Title: Rilpl2 – RILP-like protein 2, Mus musculus [Q99LE1]

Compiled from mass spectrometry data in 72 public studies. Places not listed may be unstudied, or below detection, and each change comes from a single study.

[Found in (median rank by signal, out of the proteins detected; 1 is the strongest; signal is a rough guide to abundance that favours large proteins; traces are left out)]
alveolar macrophages [rank 1200 of 4000 (1 study)]
peritoneal macrophages [rank 2000 of 6800 (1 study)]
immortalized bone marrow-derived macrophages [rank 1800 of 4900 (2 studies, 1100 to 2400)]
RAW264.7 cells [rank 1900 of 5300 (3 studies, 1200 to 3100)]
Hepa 1-6 cells [rank 2000 of 4500 (1 study)]
IMG microglial cells [rank 2700 of 7700 (2 studies, 2300 to 3000)]
T cells [rank 2700 of 7400 (1 study)]
cortex [rank 2600 of 6700 (1 study)]
CD8+ T cells [rank 2600 of 6600 (7 studies, 1200 to 3500)]
bone marrow-derived macrophages [rank 2100 of 4300 (8 studies, middle half 1600 to 2500)]
ovary [rank 3000 of 7900 (1 study)]
lung neutrophils [rank 2300 of 4200 (1 study)]
activated B cells [rank 3400 of 7800 (2 studies, 3300 to 3500)]
γδT17 cells [rank 3100 of 6100 (1 study)]
BV-2 cells [rank 3200 of 6200 (3 studies, 2200 to 3700)]
B cells [rank 3500 of 7500 (1 study)]
lung adenocarcinoma cells [rank 3200 of 5500 (1 study)]
CD4+ T cells [rank 3600 of 6600 (4 studies, 2500 to 4100)]
Th2 cells [rank 3800 of 7200 (2 studies, 3500 to 4200)]
lymph node T cells [rank 3800 of 7000 (1 study)]
immortalized macrophages [rank 3200 of 4900 (1 study)]
activated CD4+ T cells [rank 3300 of 4800 (1 study)]
splenic red pulp macrophages [rank 3800 of 6400 (1 study)]
hematopoietic progenitor cells [rank 4000 of 6600 (1 study)]
gonadal white adipocytes [rank 4300 of 7600 (1 study)]
pancreatic cancer cells [rank 4200 of 7100 (1 study)]
kidney [rank 4100 of 6700 (2 studies, 3900 to 4400)]
kidney glomerulus [rank 4900 of 8800 (1 study)]
E0771 cells [rank 4100 of 6000 (1 study)]
cultured microglia [rank 4500 of 7000 (1 study)]
cytotoxic T cells [rank 4400 of 6800 (2 studies, 4300 to 4500)]
mast cells [rank 4400 of 6600 (1 study)]
spleen [rank 5500 of 8500 (2 studies, 5000 to 6000)]
blood progenitor cells [rank 5700 of 8300 (1 study)]
embryonic fibroblasts [rank 6000 of 9000 (1 study)]

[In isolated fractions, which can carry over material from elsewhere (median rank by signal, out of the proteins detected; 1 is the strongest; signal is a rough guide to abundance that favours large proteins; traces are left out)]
bone marrow, cytoplasm [rank 2200 of 8000 (1 study)]

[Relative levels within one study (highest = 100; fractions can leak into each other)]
BV-2 cells 100, cultured microglia 17

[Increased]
primary B cells from mouse lymph nodes, activated in culture; LPS + IL-4 stimulation vs naive: 43x (n=3)
CD19+ B cells sorted from lymph nodes of adult C57BL/6 mice; LPS and IL-4 (24 h) vs naive: 13x (n=3)
B cells purified from lymph nodes of adult C57BL/6 mice; anti-CD40 (40 h) vs naive: quantified only in CD40 (n=3)
B cells purified from lymph nodes of adult C57BL/6 mice; anti-CD40 + IL-4 (40 h) vs naive: quantified only in CD40 + IL-4 (n=3)
B cells purified from lymph nodes of adult C57BL/6 mice; anti-IgM (40 h) vs naive: quantified only in IgM (n=3)
B cells purified from lymph nodes of adult C57BL/6 mice; anti-IgM + anti-CD40 (40 h) vs naive: quantified only in IgM + CD40 (n=3); this study has 2 more such comparisons
bone marrow-derived macrophages differentiated in vitro with M-CSF from C57BL/6J mice; LPS (10 ng/ml, 24 h) vs untreated: 1.8x (n=4)
primary CD4+ T cells from mice transduced with an empty vector; CD3/CD28 activation for 24 h vs non-stimulated, empty vector: 3.5x (n=4)
primary CD4+ T cells from mice transduced with an empty vector; CD3/CD28 activation for 48 h vs non-stimulated, empty vector: 3.4x (n=4)
CD8+ T cells from wild-type mice; Foxk1 knockout vs wild type, CD3/CD28 stimulation for 24 h: 1.5x (n=4)
CD8+ T cells from wild-type mice; CD3/CD28 stimulation for 48 h vs not stimulated, Foxk1 knockout: 7.7x (n=4)
in vitro activated cytotoxic T lymphocytes from mouse, maintained in IL-2; 4.5 h anti-CD3 restimulation vs IL-2 only, wild type: 1.6x (n=4)
Hoxb8-derived mouse macrophages; Borcs7 knockout vs vector control: 1.6x (n=8)
neutrophils differentiated from mouse Hoxb8 cells for 4 days vs mouse Hoxb8 cell-derived progenitors, before differentiation; day 4 neutrophils vs day 0 progenitors, control cells: quantified only in d4 control (n=3)
immortalized adult-derived mouse microglial (IMG) cells; LPS (24 h) vs untreated, in wild type cells: 1.8x (n=3)
immortalised bone marrow-derived macrophages (iBMDM) from mice, control sgRNA; LPS (12 h) vs untreated: 2.2x (n=4)
immortalized bone-marrow-derived macrophages from mice; Pam3CSK4 (100 ng/mL, 6 h) vs untreated: 2.9x (n=3)
immortalized bone-marrow-derived macrophages from mice; transfected Kdo2-lipid A (1 ng/mL, 24 h) vs untreated: 2.1x (n=3)
immortalized bone-marrow-derived macrophages from mice; Pam3CSK4 priming then transfected Kdo2-lipid A vs untreated: 2.9x (n=3)
immortalized bone-marrow-derived macrophages from mice; Pam3CSK4 priming then transfected lipid IVa vs untreated: 2.5x (n=3)
immortalized mouse macrophages (wild type); LPS (24 h) vs untreated: 2.8x (n=3)
immortalized mouse macrophages with CRISPR MARCKS knockout; LPS (6 h) vs untreated, in MARCKS knockout cells: 2.6x (n=3)
immortalized mouse macrophages with CRISPR MARCKS knockout; LPS (24 h) vs untreated, in MARCKS knockout cells: 3.8x (n=3)
J774.2 mouse macrophage cells; Mycobacterium tuberculosis infection (MOI 5, 24 h) vs uninfected: 1.8x (n=3)
cultured primary mouse mast cells; IL-4 vs untreated: 1.7x (n=4)
cultured primary mouse mast cells; IgE and IL-33 vs untreated: 2.1x (n=4)
cultured primary mouse mast cells; IL-4 and IL-33 vs untreated: 2.2x (n=4)
cultured primary mouse mast cells; IgE, IL-4 and IL-33 vs untreated: 1.6x (n=4)
mouse embryonic fibroblast (MEF) cells; osmotic stress (sucrose 450 mosm/L, 24 h) vs control medium, both mock transfected: 2.9x (n=5)
mouse embryonic fibroblast (MEF) cells; osmotic stress (sucrose 450 mosm/L, 24 h) vs control medium, both Bpgm knockdown: 3.1x (n=5)
MutuDC dendritic cell line from mouse; CpG vs mock: quantified only in CpG (n=3)
naive CD4+ T cells purified from spleens of mice; 24 h activation with anti-CD3/CD28 vs resting, young mice: quantified only in young activated (n=3)
mouse RAW264.7 macrophage cell line; IFN-γ and LPS (24 h) vs untreated: quantified only in M1 IFN-γ+LPS (n=3, technical repeats)
RAW264.7-Dox-Cas9 mouse macrophage cells with Cas9 induced by doxycycline; Psmb7 knockout vs ROSA control knockout, untreated: 2.1x (n=3)
RAW264.7-Dox-Cas9 mouse macrophage cells with Cas9 induced by doxycycline; Psmb7 knockout vs ROSA control knockout, both stimulated with LPS: 1.8x (n=3)
RAW264.7-Dox-Cas9 mouse macrophage cells with Cas9 induced by doxycycline; LPS vs untreated, in ROSA control knockout cells: 1.7x (n=3)
in vitro-expanded IL-17-producing γδ T cells from mouse lymph nodes; IL-1β and IL-23 (psoriatic) vs IL-7 alone (homeostatic): 2.2x (n=12)

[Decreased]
splenic CD23+ B cells from mice, purified and stimulated in vitro; TLR9 ligand added vs none, in wild-type B cells stimulated with anti-IgM and anti-CD40: 1.9x (n=4)
splenic CD23+ B cells from mice, purified and stimulated in vitro; TLR9 ligand added vs none, in Rock1 knockout B cells stimulated with anti-IgM and anti-CD40: 1.9x (n=4)
bone marrow-derived macrophages differentiated in vitro with M-CSF from C57BL/6J mice; LPS plus dexamethasone vs LPS alone (24 h): 1.9x (n=4)
primary CD4+ T cells from mice transduced with a Foxk1 vector vs primary CD4+ T cells from mice transduced with an empty vector; FOXK1 overexpression vs empty vector, both activated with CD3/CD28 for 24 h: 1.5x (n=4)
primary CD4+ T cells from mice transduced with a Foxk1 vector vs primary CD4+ T cells from mice transduced with an empty vector; FOXK1 overexpression vs empty vector, both activated with CD3/CD28 for 48 h: 2.1x (n=4)
in vitro activated cytotoxic T lymphocytes from mouse, maintained in IL-2; cycloheximide vs none, during 4.5 h anti-CD3 restimulation, wild type: 1.5x (n=4)
mouse EPP2 pancreatic cancer cells with doxycycline-induced Cas9; Elp3 knockout vs control, both DMSO: 2x (n=5)
mouse EPP2 pancreatic cancer cells with doxycycline-induced Cas9; Elp3 knockout vs control, both with 50 nM rapamycin: 1.5x (n=5)

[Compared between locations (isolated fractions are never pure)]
Mus musculus; pDC vs cDC2: 2.9x higher (n=4)